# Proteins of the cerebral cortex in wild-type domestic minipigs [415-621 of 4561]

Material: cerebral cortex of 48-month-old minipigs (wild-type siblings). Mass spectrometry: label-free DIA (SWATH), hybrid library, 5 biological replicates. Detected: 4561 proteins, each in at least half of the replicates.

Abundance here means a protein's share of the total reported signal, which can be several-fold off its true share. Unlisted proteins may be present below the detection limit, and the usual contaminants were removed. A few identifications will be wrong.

gene,protein,share (%),detected in
CALB2,Calretinin,0.038,5/5
PRKCB_tv2,Protein kinase C,0.037,5/5
SLC25A22,Mitochondrial glutamate carrier 1,0.037,5/5
CAPZB,F-actin-capping protein subunit beta,0.037,5/5
PPP1R7,Protein phosphatase 1 regulatory subunit 7,0.037,5/5
SARS1,"Serine--tRNA ligase, cytoplasmic",0.037,5/5
RYR2,Ryanodine receptor 2,0.037,5/5
NCKAP1,Nck-associated protein 1,0.037,5/5
EIF5A,Translation initiation factor 5A C-terminal domain-containing protein,0.037,5/5
GATD3,Glutamine amidotransferase class 1 domain containing 3,0.037,5/5
PYGL,"Alpha-1,4 glucan phosphorylase",0.037,5/5
SLC17A7,Vesicular glutamate transporter 1,0.037,5/5
SOD1,Superoxide dismutase [Cu-Zn],0.037,5/5
SLC25A11,Mitochondrial 2-oxoglutarate/malate carrier protein,0.037,5/5
MAPRE2,Microtubule-associated protein RP/EB family member 2,0.037,5/5
ICAM5,Intercellular adhesion molecule 5,0.037,4/5
DPYSL4,Dihydropyrimidinase-related protein 4,0.037,5/5
RAB3C,Ras-related protein Rab-3,0.036,5/5
SEPTIN2,Septin,0.036,5/5
ATP1B2,Sodium/potassium-transporting ATPase subunit beta,0.036,5/5
BAIAP2,BAR/IMD domain-containing adapter protein 2,0.036,5/5
NDUFB10,NADH dehydrogenase [ubiquinone] 1 beta subcomplex subunit 10,0.036,5/5
CADM2,Cell adhesion molecule 2,0.036,5/5
FKBP1A,peptidylprolyl isomerase,0.036,5/5
MACF1,Microtubule actin crosslinking factor 1,0.036,5/5
SEPTIN4,Septin 4,0.036,5/5
NDUFS3,"NADH dehydrogenase [ubiquinone] iron-sulfur protein 3, mitochondrial",0.036,5/5
LTN1,E3 ubiquitin-protein ligase listerin,0.036,5/5
PHYHIP,Phytanoyl-CoA hydroxylase-interacting protein,0.036,5/5
ARPC2,Arp2/3 complex 34 kDa subunit,0.036,5/5
ATP5MF,"ATP synthase F(0) complex subunit f, mitochondrial",0.036,5/5
ACTR1B,Beta-centractin,0.036,5/5
ACTR3,Actin related protein 3,0.036,5/5
STX1A,Syntaxin-1A,0.036,5/5
ACAT2,Acetyl-CoA acetyltransferase 2,0.036,5/5
EEF1B,Elongation factor 1-beta,0.036,5/5
FKBP4,peptidylprolyl isomerase,0.036,5/5
IGSF8,Immunoglobulin superfamily member 8,0.036,5/5
RPH3A,Rabphilin-3A,0.035,5/5
PPID,Peptidyl-prolyl cis-trans isomerase D,0.035,5/5
UGP2,UTP--glucose-1-phosphate uridylyltransferase,0.035,5/5
PRKAR2B,Protein kinase cAMP-dependent type II regulatory subunit beta,0.035,5/5
SPR,Sepiapterin reductase,0.035,5/5
SFXN1,Sideroflexin-1,0.035,5/5
LETM1,Mitochondrial proton/calcium exchanger protein,0.035,5/5
SYNPO,Synaptopodin,0.035,5/5
PRPS1,Ribose-phosphate pyrophosphokinase 1,0.035,5/5
CFL2,Cofilin-2,0.035,5/5
CAMKV,CaM kinase-like vesicle-associated protein,0.034,5/5
PPP2CA,Serine/threonine-protein phosphatase 2A catalytic subunit alpha isoform,0.034,5/5
HPCAL4,Hippocalcin-like protein 4,0.034,5/5
PAFAH1B1,Platelet-activating factor acetylhydrolase IB subunit alpha,0.034,5/5
CMPK1,UMP-CMP kinase,0.034,5/5
MTERF3,Cytochrome b-c1 complex subunit 7,0.034,5/5
ALDH9A1,4-trimethylaminobutyraldehyde dehydrogenase,0.034,5/5
CRYAB,Alpha-crystallin B chain,0.033,5/5
TMSB4,Thymosin beta-4,0.033,5/5
MYO5A,Unconventional myosin-Va,0.033,5/5
PDCD6IP,Programmed cell death 6-interacting protein,0.033,5/5
SRI,Sorcin,0.033,5/5
FLNA,Filamin A,0.033,5/5
ALDOA,Fructose-bisphosphate aldolase,0.033,5/5
USP14,Ubiquitin carboxyl-terminal hydrolase,0.033,5/5
RUFY3,Protein RUFY3 isoform 2,0.033,5/5
TF,Serotransferrin,0.033,5/5
GALM,Galactose mutarotase,0.033,5/5
PPP1CA,Serine/threonine-protein phosphatase,0.033,5/5
GARS1,Glycine--tRNA ligase,0.033,5/5
ALDH7A1,Alpha-aminoadipic semialdehyde dehydrogenase,0.033,5/5
CPLX2,Complexin-2,0.033,5/5
LONP1,"Lon protease homolog, mitochondrial",0.033,5/5
VAMP3,Vesicle associated membrane protein 3,0.032,5/5
PGD,"6-phosphogluconate dehydrogenase, decarboxylating",0.032,5/5
PRKAR2A,cAMP-dependent protein kinase type II-alpha regulatory subunit,0.032,5/5
PADI2,Protein-arginine deiminase,0.032,5/5
HAPLN1,Hyaluronan and proteoglycan link protein 1,0.032,5/5
CADPS,Calcium dependent secretion activator,0.032,5/5
CYFIP1,Cytoplasmic FMR1-interacting protein,0.032,5/5
RAB6B,"RAB6B, member RAS onco family",0.032,5/5
CLTB,Clathrin light chain,0.032,5/5
NAPG,Gamma-soluble NSF attachment protein,0.032,5/5
ANXA2,Annexin A2,0.032,5/5
AP3B2,AP-3 complex subunit beta,0.032,5/5
NCAM2,Neural cell adhesion molecule 2,0.032,5/5
TRIM2,Tripartite motif-containing protein 2,0.032,5/5
NDUFA9,"NADH dehydrogenase [ubiquinone] 1 alpha subcomplex subunit 9, mitochondrial",0.032,5/5
CCT7,T-complex protein 1 subunit eta,0.032,5/5
GPRIN1,G protein regulated inducer of neurite outgrowth 1,0.032,5/5
OTUB1,Ubiquitin thioesterase,0.032,5/5
PSMA1,Proteasome subunit alpha type,0.032,5/5
IVD,"Isovaleryl-CoA dehydrogenase, mitochondrial",0.032,5/5
HPCA,Neuron-specific calcium-binding protein hippocalcin,0.031,5/5
ROCK2,Rho-associated protein kinase 2,0.031,5/5
ATL1,Atlastin-1,0.031,5/5
HSPB1,Heat shock protein beta-1,0.031,5/5
COX6A1,Cytochrome c oxidase subunit,0.031,5/5
PHF24,PHD finger protein 24,0.031,5/5
PRDX4,thioredoxin-dependent peroxiredoxin,0.031,5/5
ATP5ME,"ATP synthase F(0) complex subunit e, mitochondrial",0.031,5/5
VCL,Vinculin,0.031,5/5
PVALB,Parvalbumin,0.031,5/5
TNC,Tenascin,0.031,5/5
ASRGL1,Isoaspartyl peptidase/L-asparaginase,0.031,5/5
PHB2,Prohibitin,0.031,5/5
MYH11,Myosin-11,0.031,5/5
LASP1,LIM and SH3 domain protein 1,0.031,5/5
CAMK2B,calcium/calmodulin-dependent protein kinase,0.031,5/5
LTA4H,Leukotriene A(4) hydrolase,0.031,5/5
NRGN,Neurogranin,0.031,5/5
HNRNPU,Heterogeneous nuclear ribonucleoprotein U,0.03,5/5
RPSA,Small ribosomal subunit protein uS2,0.03,5/5
AGL,Glycogen debranching enzyme,0.03,5/5
AHCY,Adenosylhomocysteinase,0.03,5/5
DPP6,A-type potassium channel modulatory protein DPP6,0.03,5/5
PPIB,Peptidyl-prolyl cis-trans isomerase,0.03,5/5
DYNLL2,Dynein light chain,0.03,5/5
SV2A,Synaptic vesicle glycoprotein 2A,0.03,5/5
EPRS1,Bifunctional glutamate/proline--tRNA ligase,0.03,5/5
RAB2A,"RAB2A, member RAS onco family",0.03,5/5
CDC42,Cell division control protein 42 homolog,0.03,5/5
PURA,Purine rich element binding protein A,0.029,5/5
ATP6V1H,V-type proton ATPase subunit H,0.029,5/5
DBN1,Drebrin,0.029,5/5
RAB7A,Ras-related protein Rab-7a,0.029,5/5
DSTN,Destrin,0.029,5/5
IARS2,"Isoleucine--tRNA ligase, mitochondrial",0.029,5/5
PGLS,6-phosphogluconolactonase,0.029,5/5
SEPTIN6,Septin,0.029,5/5
DDX1,ATP-dependent RNA helicase,0.029,5/5
PDIA6,Protein disulfide-isomerase A6,0.029,5/5
ST13,ST13 Hsp70 interacting protein,0.028,5/5
NIT2,Omega-amidase NIT2,0.028,5/5
PABPC1,Polyadenylate-binding protein,0.028,5/5
PCBP1,Poly(rC) binding protein 1,0.028,5/5
HBA,Hemoglobin subunit alpha,0.028,5/5
OMG,Oligodendrocyte-myelin glycoprotein,0.028,5/5
CTNNB1,Catenin beta 1,0.028,5/5
S100A14,Protein S100-A14,0.028,5/5
AKR1A1,Aldo-keto reductase family 1 member A1,0.028,5/5
CLIP2,CAP-Gly domain containing linker protein 2,0.028,5/5
IMMT,MICOS complex subunit MIC60,0.028,5/5
ALDH4A1,Multifunctional fusion protein,0.028,5/5
GMFB,Glia maturation factor,0.028,5/5
AUH,AU RNA binding methylglutaconyl-CoA hydratase,0.028,5/5
AP1B1,AP complex subunit beta,0.028,5/5
APOE,Apolipoprotein E,0.028,5/5
LIN7A,Protein lin-7 homolog,0.028,5/5
TOMM70,Mitochondrial import receptor subunit TOM70,0.028,5/5
MAPRE1,Microtubule-associated protein RP/EB family member 1,0.027,5/5
GNG2,Guanine nucleotide-binding protein subunit gamma,0.027,5/5
MTHFD1,"C-1-tetrahydrofolate synthase, cytoplasmic",0.027,5/5
UBE2L3,E2 ubiquitin-conjugating enzyme,0.027,5/5
ESD,S-formylglutathione hydrolase,0.027,5/5
FLNB,Filamin B,0.027,5/5
CAPZA2,F-actin-capping protein subunit alpha-2,0.027,5/5
ACTR2,Actin-related protein 2,0.027,5/5
KIF21A,Kinesin-like protein KIF21A,0.027,5/5
FARSB,Phenylalanine--tRNA ligase beta subunit,0.027,5/5
AP2S1,AP complex subunit sigma,0.027,5/5
COX6C,Cytochrome c oxidase subunit 6C,0.026,5/5
AK4,Adenylate kinase 4,0.026,5/5
NDUFS2,"NADH dehydrogenase [ubiquinone] iron-sulfur protein 2, mitochondrial",0.026,5/5
MYO18A,Unconventional myosin-XVIIIa,0.026,5/5
PSMA7,Proteasome subunit alpha type,0.026,5/5
HUWE1,E3 ubiquitin-protein ligase HUWE1,0.026,5/5
VDAC3,Non-selective voltage-gated ion channel VDAC3,0.026,5/5
PRDX1,thioredoxin-dependent peroxiredoxin,0.026,5/5
PDXP,Chronophin,0.026,5/5
MATR3,Matrin-3,0.026,5/5
FARSA,Phenylalanine--tRNA ligase alpha subunit,0.026,5/5
WARS1,"Tryptophan--tRNA ligase, cytoplasmic",0.026,5/5
CKAP5,Cytoskeleton-associated protein 5,0.026,5/5
F1SSA6,Myosin-10,0.026,5/5
PSMC4,26S proteasome regulatory subunit 6B,0.026,5/5
ATOX1,Copper transport protein ATOX1,0.025,5/5
ARPC3,Actin-related protein 2/3 complex subunit 3,0.025,5/5
ABI2,Abl interactor 2,0.025,5/5
SYT5,Synaptotagmin-5,0.025,5/5
DLG1,Disks large homolog 1,0.025,5/5
UBE2V1,Ubiquitin conjugating enzyme E2 V1,0.025,5/5
CAT,Catalase,0.025,5/5
NSFL1C,NSFL1 cofactor p47,0.025,5/5
TAGLN,Transgelin,0.025,5/5
CADM3,Cell adhesion molecule 3,0.025,5/5
A0A287A7V5,,0.025,5/5
CALR3,Calreticulin,0.025,5/5
WDR7,WD repeat-containing protein 7,0.025,5/5
CTBP1,C-terminal-binding protein 1,0.025,5/5
SUGT1,Protein SGT1 homolog,0.025,5/5
CADPS2,Calcium dependent secretion activator 2,0.025,5/5
AK5,Adenylate kinase isoenzyme 5,0.025,5/5
PSMC2,26S proteasome regulatory subunit 7,0.024,5/5
NIPSNAP1,Nipsnap homolog 1,0.024,5/5
AKAP12,A-kinase anchoring protein 12,0.024,5/5
ITPR1,"Inositol 1,4,5-trisphosphate receptor",0.024,5/5
MTPN,Myotrophin,0.024,5/5
PRKACB,cAMP-dependent protein kinase catalytic subunit beta,0.024,5/5
KBTBD11,Kelch repeat and BTB domain containing 11,0.024,5/5
CSRP1,Cysteine and glycine-rich protein 1,0.024,5/5
PCSK1N,Proprotein convertase subtilisin/kexin type 1 inhibitor,0.024,5/5
S100A16,Protein S100,0.024,5/5
CRIP2,Cysteine-rich protein 2,0.024,5/5
FLOT1,Flotillin-1,0.024,5/5
CASKIN1,Caskin-1,0.024,5/5
DBNL,Drebrin-like protein,0.024,5/5
TPT1,Translationally-controlled tumor protein,0.024,5/5
RAB33B,small monomeric GTPase,0.024,5/5